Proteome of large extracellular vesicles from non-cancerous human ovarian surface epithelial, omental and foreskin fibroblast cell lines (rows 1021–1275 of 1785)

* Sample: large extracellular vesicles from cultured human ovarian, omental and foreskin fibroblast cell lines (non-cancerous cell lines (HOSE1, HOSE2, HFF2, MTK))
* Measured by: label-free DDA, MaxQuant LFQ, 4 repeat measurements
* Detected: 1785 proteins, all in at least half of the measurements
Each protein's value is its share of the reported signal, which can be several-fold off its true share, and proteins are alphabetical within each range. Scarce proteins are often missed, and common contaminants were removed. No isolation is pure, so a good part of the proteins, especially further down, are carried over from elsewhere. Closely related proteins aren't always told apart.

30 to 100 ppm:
* AARS1 – Alanine--tRNA ligase, cytoplasmic [P49588]; known location: cytoplasm and nucleus
* ABCC1 – Multidrug resistance-associated protein 1 [P33527]; known location: cell membrane and basolateral cell membrane
* ABI1 – Abl interactor 1 [Q8IZP0]; known location: cytoplasm and nucleus
* ACO2 – Aconitate hydratase, mitochondrial [Q99798]; known location: mitochondrion
* ACOT1 – Acyl-coenzyme A thioesterase 1 [Q86TX2]; known location: cytoplasm and cytosol
* ACTL6A – Actin-like protein 6A [O96019]; known location: nucleus
* ADD1 – Alpha-adducin [P35611]; known location: cytoplasm and cytoskeleton
* ADRM1 – Proteasomal ubiquitin receptor ADRM1 [Q16186]; known location: cytoplasm and nucleus
* AIMP1 – Aminoacyl tRNA synthase complex-interacting multifunctional protein 1 [Q12904]; known location: nucleus and cytoplasm
* ALAD – Delta-aminolevulinic acid dehydratase [P13716]; known location: cytoplasm and cytosol
* ANTXR1 – Anthrax toxin receptor 1 [Q9H6X2]; known location: cell membrane and cell projection
* ANTXR2 – Anthrax toxin receptor 2 [P58335]; known location: cell membrane and endoplasmic reticulum
* AP1G1 – AP-1 complex subunit gamma-1 [O43747]; known location: Golgi and cytoplasmic vesicle
* AP2A2 – AP-2 complex subunit alpha-2 [O94973]; known location: cell membrane and membrane
* AP2S1 – AP-2 complex subunit sigma [P53680]; known location: cell membrane and membrane
* AP3D1 – AP-3 complex subunit delta-1 [O14617]; known location: cytoplasm and Golgi
* API5 – Apoptosis inhibitor 5 [Q9BZZ5]; known location: nucleus and cytoplasm
* APP – Amyloid-beta precursor protein [P05067]; known location: cell membrane and membrane
* ARL6IP1 – ADP-ribosylation factor-like protein 6-interacting protein 1 [Q15041]; known location: endomembrane system and endoplasmic reticulum
* ARL6IP5 – PRA1 family protein 3 [O75915]; known location: endoplasmic reticulum and cell membrane
* ARL8B – ADP-ribosylation factor-like protein 8B [Q9NVJ2]; known location: late endosome membrane and lysosome
* ARPC5L – Actin-related protein 2/3 complex subunit 5-like protein [Q9BPX5]; known location: cytoplasm and cytoskeleton
* ATAD3A – ATPase family AAA domain-containing protein 3A [Q9NVI7]; known location: mitochondrion
* ATP1B1 – Sodium/potassium-transporting ATPase subunit beta-1 [P05026]; known location: cell membrane and apical cell membrane
* ATP5PD – ATP synthase peripheral stalk subunit d, mitochondrial [O75947]; known location: mitochondrion
* ATP6V1C1 – V-type proton ATPase subunit C 1 [P21283]; known location: cytoplasmic vesicle and secretory vesicle
* ATP6V1F – V-type proton ATPase subunit F [Q16864]; known location: cytoplasmic vesicle and secretory vesicle
* ATP6V1H – V-type proton ATPase subunit H [Q9UI12]; known location: cytoplasmic vesicle and clathrin-coated vesicle membrane
* BCAT1 – Branched-chain-amino-acid aminotransferase, cytosolic [P54687]; known location: cytoplasm
* BCAT2 – Branched-chain-amino-acid aminotransferase, mitochondrial [O15382]; known location: mitochondrion
* BIN1 – Myc box-dependent-interacting protein 1 [O00499]; known location: nucleus and cytoplasm
* BTF3L4 – Transcription factor BTF3 homolog 4 [Q96K17]
* CASK – Peripheral plasma membrane protein CASK [O14936]; known location: nucleus and cytoplasm
* CASP3 – Caspase-3 [P42574]; known location: cytoplasm
* CAVIN3 – Caveolae-associated protein 3 [Q969G5]; known location: cytoplasm and membrane
* CD46 – Membrane cofactor protein [P15529]; known location: cytoplasmic vesicle and secretory vesicle
* CHMP1A – Charged multivesicular body protein 1a [Q9HD42]; known location: cytoplasm and endosome membrane
* CLIP1 – CAP-Gly domain-containing linker protein 1 [P30622]; known location: cytoplasm and cytoskeleton
* CNN1 – Calponin-1 [P51911]
* CNP – 2',3'-cyclic-nucleotide 3'-phosphodiesterase [P09543]; known location: membrane and melanosome
* COPS2 – COP9 signalosome complex subunit 2 [P61201]; known location: cytoplasm and nucleus
* COPS3 – COP9 signalosome complex subunit 3 [Q9UNS2]; known location: cytoplasm and nucleus
* COPS5 – COP9 signalosome complex subunit 5 [Q92905]; known location: cytoplasm and cytosol
* CPQ – Carboxypeptidase Q [Q9Y646]; known location: endoplasmic reticulum and Golgi
* CPSF6 – Cleavage and polyadenylation specificity factor subunit 6 [Q16630]; known location: nucleus and nucleoplasm
* CSPG4 – Chondroitin sulfate proteoglycan 4 [Q6UVK1]; known location: cell membrane and apical cell membrane
* CSTF2 – Cleavage stimulation factor subunit 2 [P33240]; known location: nucleus
* CTTN – Src substrate cortactin [Q14247]; known location: cytoplasm and cytoskeleton
* CUL1 – Cullin-1 [Q13616]
* CYB5A – Cytochrome b5 [P00167]; known location: endoplasmic reticulum and microsome membrane
* CYRIB – CYFIP-related Rac1 interactor B [Q9NUQ9]; known location: membrane and mitochondrion
* DBN1 – Drebrin [Q16643]; known location: cytoplasm and cell projection
* DCTN3 – Dynactin subunit 3 [O75935]; known location: cytoplasm and cytoskeleton
* DCTN6 – Dynactin subunit 6 [O00399]; known location: cytoplasm and cytoskeleton
* DDAH1 – N(G),N(G)-dimethylarginine dimethylaminohydrolase 1 [O94760]
* DDT/DDTL – D-dopachrome decarboxylase [P30046]; known location: cytoplasm
* DECR1 – 2,4-dienoyl-CoA reductase [(3E)-enoyl-CoA-producing], mitochondrial [Q16698]; known location: mitochondrion
* DNM2 – Dynamin-2 [P50570]; known location: cytoplasm and cytoskeleton
* DTD1 – D-aminoacyl-tRNA deacylase 1 [Q8TEA8]; known location: nucleus and cytoplasm
* DYNC1LI1 – Cytoplasmic dynein 1 light intermediate chain 1 [Q9Y6G9]; known location: cytoplasm and chromosome
* DYNLL2 – Dynein light chain 2, cytoplasmic [Q96FJ2]; known location: cytoplasm and cytoskeleton
* DYNLT1 – Dynein light chain Tctex-type 1 [P63172]; known location: Golgi and cytoplasm
* EEF1E1 – Eukaryotic translation elongation factor 1 epsilon-1 [O43324]; known location: cytoplasm and cytosol
* EFHD2 – EF-hand domain-containing protein D2 [Q96C19]; known location: membrane raft
* EGFR – Epidermal growth factor receptor [P00533]; known location: cell membrane and endoplasmic reticulum
* EHD4 – EH domain-containing protein 4 [Q9H223]; known location: early endosome membrane and recycling endosome membrane
* EIF3G – Eukaryotic translation initiation factor 3 subunit G [O75821]; known location: cytoplasm and nucleus
* EIF4A3 – Eukaryotic initiation factor 4A-III [P38919]; known location: nucleus and cytoplasm
* EIF4E – Eukaryotic translation initiation factor 4E [P06730]; known location: cytoplasm and p-body
* ELOB – Elongin-B [Q15370]; known location: nucleus
* EML2 – Echinoderm microtubule-associated protein-like 2 [O95834]; known location: cytoplasm and cytoskeleton
* ETF1 – Eukaryotic peptide chain release factor subunit 1 [P62495]; known location: cytoplasm
* ETFA – Electron transfer flavoprotein subunit alpha, mitochondrial [P13804]; known location: mitochondrion
* EVA1B – Protein eva-1 homolog B [Q9NVM1]; known location: membrane
* FAM114A1 – Protein NOXP20 [Q8IWE2]; known location: cytoplasm
* FAM234A – Protein FAM234A [Q9H0X4]; known location: membrane
* FAS – Tumor necrosis factor receptor superfamily member 6 [P25445]; known location: cell membrane and membrane raft
* FASN – Fatty acid synthase [P49327]; known location: cytoplasm and melanosome
* FAT4 – Protocadherin Fat 4 [Q6V0I7]; known location: membrane
* FBN1 – Fibrillin-1 [P35555]; known location: secreted and extracellular space
* FHL2 – Four and a half LIM domains protein 2 [Q14192]; known location: cytoplasm and nucleus
* FLOT2 – Flotillin-2 [Q14254]; known location: cell membrane and membrane
* FUBP1 – Far upstream element-binding protein 1 [Q96AE4]; known location: nucleus
* FUCA1 – Tissue alpha-L-fucosidase [P04066]; known location: lysosome
* FUS – RNA-binding protein FUS [P35637]; known location: nucleus
* G3BP2 – Ras GTPase-activating protein-binding protein 2 [Q9UN86]; known location: cytoplasm and stress granule
* GALNT2 – Polypeptide N-acetylgalactosaminyltransferase 2 [Q10471]; known location: Golgi and secreted
* GCLM – Glutamate--cysteine ligase regulatory subunit [P48507]
* GCSH – Glycine cleavage system H protein, mitochondrial [P23434]; known location: mitochondrion
* GFPT1 – Glutamine--fructose-6-phosphate aminotransferase [isomerizing] 1 [Q06210]
* GFUS – GDP-L-fucose synthase [Q13630]
* GLMP – Glycosylated lysosomal membrane protein [Q8WWB7]; known location: lysosome
* GLRX3 – Glutaredoxin-3 [O76003]; known location: cytoplasm and cytosol
* GMFB – Glia maturation factor beta [P60983]
* GNAI1 – Guanine nucleotide-binding protein G(i) subunit alpha-1 [P63096]; known location: nucleus and cytoplasm
* GPC1 – Glypican-1 [P35052]; known location: cell membrane and endosome
* GPX8 – Probable glutathione peroxidase 8 [Q8TED1]; known location: membrane
* GSTM2 – Glutathione S-transferase Mu 2 [P28161]; known location: cytoplasm
* HDLBP – Vigilin [Q00341]; known location: cytoplasm and nucleus
* HGS – Hepatocyte growth factor-regulated tyrosine kinase substrate [O14964]; known location: cytoplasm and early endosome membrane
* HNRNPDL – Heterogeneous nuclear ribonucleoprotein D-like [O14979]; known location: nucleus and cytoplasm
* HNRNPF – Heterogeneous nuclear ribonucleoprotein F [P52597]; known location: nucleus and nucleoplasm
* HNRNPUL1 – Heterogeneous nuclear ribonucleoprotein U-like protein 1 [Q9BUJ2]; known location: nucleus
* HSD17B10 – 3-hydroxyacyl-CoA dehydrogenase type-2 [Q99714]; known location: mitochondrion
* HSPA13 – Heat shock 70 kDa protein 13 [P48723]; known location: microsome and endoplasmic reticulum
* HYI – Putative hydroxypyruvate isomerase [Q5T013]
* IAH1 – Isoamyl acetate-hydrolyzing esterase 1 homolog [Q2TAA2]
* ILK – Scaffold protein ILK [Q13418]; known location: cell junction and focal adhesion
* IMPA1 – Inositol monophosphatase 1 [P29218]; known location: cytoplasm
* IST1 – IST1 homolog [P53990]; known location: cytoplasmic vesicle and cytoplasm
* ITGB3 – Integrin beta-3 [P05106]; known location: cell membrane and cell projection
* JUP – Junction plakoglobin [P14923]; known location: cell junction and adherens junction
* KCTD10 – BTB/POZ domain-containing adapter for CUL3-mediated RhoA degradation protein 3 [Q9H3F6]; known location: nucleus
* KHDRBS1 – KH domain-containing, RNA-binding, signal transduction-associated protein 1 [Q07666]; known location: nucleus and cytoplasm
* KHSRP – Far upstream element-binding protein 2 [Q92945]; known location: nucleus and cytoplasm
* KIRREL1 – Kin of IRRE-like protein 1 [Q96J84]; known location: cell membrane
* KRAS – GTPase KRas [P01116]; known location: cell membrane and endomembrane system
* LDLR – Low-density lipoprotein receptor [P01130]; known location: cell membrane and membrane
* LIMS1 – LIM and senescent cell antigen-like-containing domain protein 1 [P48059]; known location: cell junction and focal adhesion
* LIN7C – Protein lin-7 homolog C [Q9NUP9]; known location: cell membrane and basolateral cell membrane
* LRRFIP1 – Leucine-rich repeat flightless-interacting protein 1 [Q32MZ4]; known location: nucleus and cytoplasm
* LSM2 – U6 snRNA-associated Sm-like protein LSm2 [Q9Y333]; known location: nucleus
* LSM5 – U6 snRNA-associated Sm-like protein LSm5 [Q9Y4Y9]; known location: nucleus
* LSM8 – U6 snRNA-associated Sm-like protein LSm8 [O95777]; known location: nucleus
* LUM – Lumican [P51884]; known location: secreted and extracellular space
* M6PR – Cation-dependent mannose-6-phosphate receptor [P20645]; known location: lysosome
* MAN2B2 – Epididymis-specific alpha-mannosidase [Q9Y2E5]; known location: secreted
* MAP1LC3B2/MAP1LC3B/MAP1LC3A – Microtubule-associated protein 1 light chain 3 beta 2 [A6NCE7]; known location: cytoplasmic vesicle and autophagosome membrane
* MARS1 – Methionine--tRNA ligase, cytoplasmic [P56192]; known location: cytoplasm and cytosol
* MCCC2 – Methylcrotonoyl-CoA carboxylase beta chain, mitochondrial [Q9HCC0]; known location: mitochondrion
* MCM3 – DNA replication licensing factor MCM3 [P25205]; known location: nucleus and chromosome
* MCTS1 – Malignant T-cell-amplified sequence 1 [Q9ULC4]; known location: cytoplasm
* MME – Neprilysin [P08473]; known location: cell membrane
* MOB1A – MOB kinase activator 1A [Q9H8S9]
* MOGS – Mannosyl-oligosaccharide glucosidase [Q13724]; known location: endoplasmic reticulum
* MRTO4 – mRNA turnover protein 4 homolog [Q9UKD2]; known location: nucleus and nucleolus
* MTPN – Myotrophin [P58546]; known location: cytoplasm and nucleus
* MXRA7 – Matrix-remodeling-associated protein 7 [P84157]; known location: membrane
* MYG1 – MYG1 exonuclease [Q9HB07]; known location: nucleus and nucleoplasm
* NAGK – N-acetyl-D-glucosamine kinase [Q9UJ70]
* NANS – N-acetylneuraminate-9-phosphate synthase [Q9NR45]
* NASP – Nuclear autoantigenic sperm protein [P49321]; known location: cytoplasm and nucleus
* NDUFV2 – NADH dehydrogenase [ubiquinone] flavoprotein 2, mitochondrial [P19404]; known location: mitochondrion
* NFU1 – NFU1 iron-sulfur cluster scaffold homolog, mitochondrial [Q9UMS0]; known location: mitochondrion and cytoplasm
* NIBAN1 – Protein Niban 1 [Q9BZQ8]; known location: cytoplasm and membrane
* NIT2 – Omega-amidase NIT2 [Q9NQR4]; known location: cytoplasm
* NMT1 – Glycylpeptide N-tetradecanoyltransferase 1 [P30419]; known location: cytoplasm and cytosol
* NOP56 – Nucleolar protein 56 [O00567]; known location: nucleus and nucleolus
* NOTCH2 – Neurogenic locus notch homolog protein 2 [Q04721]; known location: cell membrane and nucleus
* NSF – Vesicle-fusing ATPase [P46459]; known location: cytoplasm
* NSFL1C – NSFL1 cofactor p47 [Q9UNZ2]; known location: nucleus and Golgi
* NUP37 – Nucleoporin Nup37 [Q8NFH4]; known location: chromosome and centromere
* NUP43 – Nucleoporin Nup43 [Q8NFH3]; known location: chromosome and centromere
* OLA1 – Obg-like ATPase 1 [Q9NTK5]; known location: cytoplasm and nucleus
* OTUB1 – Ubiquitin thioesterase OTUB1 [Q96FW1]; known location: cytoplasm
* PABPC4 – Polyadenylate-binding protein 4 [Q13310]; known location: cytoplasm
* PAFAH1B2 – Platelet-activating factor acetylhydrolase IB subunit alpha2 [P68402]; known location: cytoplasm
* PAIP1 – Polyadenylate-binding protein-interacting protein 1 [Q9H074]; known location: cytoplasm
* PAPSS2 – Bifunctional 3'-phosphoadenosine 5'-phosphosulfate synthase 2 [O95340]
* PCCA – Propionyl-CoA carboxylase alpha chain, mitochondrial [P05165]; known location: mitochondrion
* PCCB – Propionyl-CoA carboxylase beta chain, mitochondrial [P05166]; known location: mitochondrion
* PCDH1 – Protocadherin-1 [Q08174]; known location: cell junction and cell membrane
* PCOLCE – Procollagen C-endopeptidase enhancer 1 [Q15113]; known location: secreted
* PDLIM7 – PDZ and LIM domain protein 7 [Q9NR12]; known location: cytoplasm and cytoskeleton
* PFKL – ATP-dependent 6-phosphofructokinase, liver type [P17858]; known location: cytoplasm
* PGM3 – Phosphoacetylglucosamine mutase [O95394]
* PLAA – Phospholipase A-2-activating protein [Q9Y263]; known location: nucleus and cytoplasm
* PLAU – Urokinase-type plasminogen activator [P00749]; known location: secreted
* PLCB3 – 1-phosphatidylinositol 4,5-bisphosphate phosphodiesterase beta-3 [Q01970]; known location: cytoplasm and membrane
* PLXNB2 – Plexin-B2 [O15031]; known location: cell membrane
* PPM1G – Protein phosphatase 1G [O15355]; known location: cytoplasm and membrane
* PPP1R12A – Protein phosphatase 1 regulatory subunit 12A [O14974]; known location: cytoplasm and cytoskeleton
* PPP2R2A – Serine/threonine-protein phosphatase 2A 55 kDa regulatory subunit B alpha isoform [P63151]
* PRKAR2A – cAMP-dependent protein kinase type II-alpha regulatory subunit [P13861]; known location: cytoplasm and cell membrane
* PRMT5 – Protein arginine N-methyltransferase 5 [O14744]; known location: cytoplasm and nucleus
* PRRC1 – Protein PRRC1 [Q96M27]; known location: Golgi and cytoplasm
* PSME3 – Proteasome activator complex subunit 3 [P61289]; known location: nucleus and cytoplasm
* PTGR1 – Prostaglandin reductase 1 [Q14914]; known location: cytoplasm
* PTK7 – Inactive tyrosine-protein kinase 7 [Q13308]; known location: membrane and cell junction
* PTMS – Parathymosin [P20962]
* PTPN11 – Tyrosine-protein phosphatase non-receptor type 11 [Q06124]; known location: cytoplasm and nucleus
* PUF60 – Poly(U)-binding-splicing factor PUF60 [Q9UHX1]; known location: nucleus
* QDPR – Dihydropteridine reductase [P09417]
* QSOX1 – Sulfhydryl oxidase 1 [O00391]; known location: Golgi and secreted
* RAB14 – Ras-related protein Rab-14 [P61106]; known location: recycling endosome and early endosome membrane
* RAB21 – Ras-related protein Rab-21 [Q9UL25]; known location: endoplasmic reticulum and Golgi
* RAB35 – Ras-related protein Rab-35 [Q15286]; known location: cell membrane and membrane
* RAB8A – Ras-related protein Rab-8A [P61006]; known location: cell membrane and Golgi
* RAI14 – Ankycorbin [Q9P0K7]; known location: cytoplasm and cytoskeleton
* RALY – RNA-binding protein Raly [Q9UKM9]; known location: nucleus
* RBM3 – RNA-binding protein 3 [P98179]; known location: nucleus and cytoplasm
* RBM8A – RNA-binding protein 8A [Q9Y5S9]; known location: nucleus and cytoplasm
* RNPS1 – RNA-binding protein with serine-rich domain 1 [Q15287]; known location: nucleus and cytoplasm
* RPA1 – Replication protein A 70 kDa DNA-binding subunit [P27694]; known location: nucleus and pml body
* RPA2 – Replication protein A 32 kDa subunit [P15927]; known location: nucleus and pml body
* RPL35 – Large ribosomal subunit protein uL29 [P42766]; known location: cytoplasm
* RPS19 – Small ribosomal subunit protein eS19 [P39019]; known location: cytoplasm and nucleus
* RPS21 – Small ribosomal subunit protein eS21 [P63220]; known location: cytoplasm and cytosol
* RTRAF – RNA transcription, translation and transport factor protein [Q9Y224]; known location: nucleus and cytoplasm
* SDF4 – 45 kDa calcium-binding protein [Q9BRK5]; known location: Golgi and cytoplasm
* SEC16A – Protein transport protein Sec16A [O15027]; known location: endoplasmic reticulum and Golgi
* SEH1L – Nucleoporin SEH1 [Q96EE3]; known location: chromosome and centromere
* SERBP1 – SERPINE1 mRNA-binding protein 1 [Q8NC51]; known location: cytoplasm and nucleus
* SF3A1 – Splicing factor 3A subunit 1 [Q15459]; known location: nucleus
* SF3A3 – Splicing factor 3A subunit 3 [Q12874]; known location: nucleus
* SF3B1 – Splicing factor 3B subunit 1 [O75533]; known location: nucleus
* SH3GL1 – Endophilin-A2 [Q99961]; known location: cytoplasm and early endosome membrane
* SLC1A4 – Neutral amino acid transporter A [P43007]; known location: membrane and melanosome
* SMARCC1 – SWI/SNF complex subunit SMARCC1 [Q92922]; known location: nucleus and cytoplasm
* SMARCC2 – SWI/SNF complex subunit SMARCC2 [Q8TAQ2]; known location: nucleus
* SNRNP200 – U5 small nuclear ribonucleoprotein 200 kDa helicase [O75643]; known location: nucleus
* SNRPA1 – U2 small nuclear ribonucleoprotein A' [P09661]; known location: nucleus
* SNX18 – Sorting nexin-18 [Q96RF0]; known location: endomembrane system and endosome membrane
* SPPL2A – Signal peptide peptidase-like 2A [Q8TCT8]; known location: late endosome membrane and lysosome
* SRP68 – Signal recognition particle subunit SRP68 [Q9UHB9]; known location: cytoplasm and nucleus
* SRP9 – Signal recognition particle 9 kDa protein [P49458]; known location: cytoplasm
* SRRM1 – Serine/arginine repetitive matrix protein 1 [Q8IYB3]; known location: nucleus
* SRSF4 – Serine/arginine-rich splicing factor 4 [Q08170]; known location: nucleus
* SRSF7 – Serine/arginine-rich splicing factor 7 [Q16629]; known location: nucleus and cytoplasm
* SSRP1 – FACT complex subunit SSRP1 [Q08945]; known location: nucleus and nucleolus
* STRAP – Serine-threonine kinase receptor-associated protein [Q9Y3F4]; known location: cytoplasm and nucleus
* STT3A – Dolichyl-diphosphooligosaccharide--protein glycosyltransferase subunit STT3A [P46977]; known location: endoplasmic reticulum
* TAX1BP3 – Tax1-binding protein 3 [O14907]; known location: cytoplasm and nucleus
* TCIRG1 – V-type proton ATPase 116 kDa subunit a 3 [Q13488]; known location: membrane
* TGOLN2 – Trans-Golgi network integral membrane protein 2 [O43493]; known location: cell membrane and Golgi
* THBS2 – Thrombospondin-2 [P35442]
* THOP1 – Thimet oligopeptidase [P52888]; known location: cytoplasm
* TJP1 – Tight junction protein 1 [Q07157]; known location: cell membrane and cell junction
* TMSB10 – Thymosin beta-10 [P63313]; known location: cytoplasm and cytoskeleton
* TMX3 – Protein disulfide-isomerase TMX3 [Q96JJ7]; known location: endoplasmic reticulum
* TNPO1 – Transportin-1 [Q92973]; known location: cytoplasm and nucleus
* TOM1 – Target of Myb1 membrane trafficking protein [O60784]; known location: cytoplasm and endosome membrane
* TRIP10 – Cdc42-interacting protein 4 [Q15642]; known location: cytoplasm and cytoskeleton
* TSNAX – Translin-associated protein X [Q99598]; known location: cytoplasm and perinuclear region
* TWF1 – Twinfilin-1 [Q12792]; known location: cytoplasm and cytoskeleton
* U2AF1 – Splicing factor U2AF 35 kDa subunit [Q01081]; known location: nucleus
* UBA2 – SUMO-activating enzyme subunit 2 [Q9UBT2]; known location: cytoplasm and nucleus
* UBE2K – Ubiquitin-conjugating enzyme E2 K [P61086]; known location: cytoplasm
* UBQLN1 – Ubiquilin-1 [Q9UMX0]; known location: cytoplasm and nucleus
* UBR4 – E3 ubiquitin-protein ligase UBR4 [Q5T4S7]; known location: cytoplasm and cytoskeleton
* UGDH – UDP-glucose 6-dehydrogenase [O60701]
* UGGT2 – UDP-glucose:glycoprotein glucosyltransferase 2 [Q9NYU1]; known location: endoplasmic reticulum
* UPF1 – Regulator of nonsense transcripts 1 [Q92900]; known location: cytoplasm and p-body
* USO1 – General vesicular transport factor p115 [O60763]; known location: cytoplasm and cytosol
* USP5 – Ubiquitin carboxyl-terminal hydrolase 5 [P45974]; known location: cytoplasm and stress granule
* VAMP3 – Vesicle-associated membrane protein 3 [Q15836]; known location: early endosome membrane and recycling endosome membrane
* VAT1L – Synaptic vesicle membrane protein VAT-1 homolog-like [Q9HCJ6]
* VPS26A – Vacuolar protein sorting-associated protein 26A [O75436]; known location: cytoplasm and endosome membrane
* VPS28 – Vacuolar protein sorting-associated protein 28 homolog [Q9UK41]; known location: cell membrane and late endosome membrane
* VPS35 – Vacuolar protein sorting-associated protein 35 [Q96QK1]; known location: cytoplasm and membrane
* VTA1 – Vacuolar protein sorting-associated protein VTA1 homolog [Q9NP79]; known location: cytoplasm and endosome membrane
* XPO1 – Exportin-1 [O14980]; known location: cytoplasm and nucleus
* YBX3 – Y-box-binding protein 3 [P16989]; known location: cytoplasm and nucleus
* YKT6 – Synaptobrevin homolog YKT6 [O15498]; known location: cytoplasm and cytosol
* ZRANB2 – Zinc finger Ran-binding domain-containing protein 2 [O95218]; known location: nucleus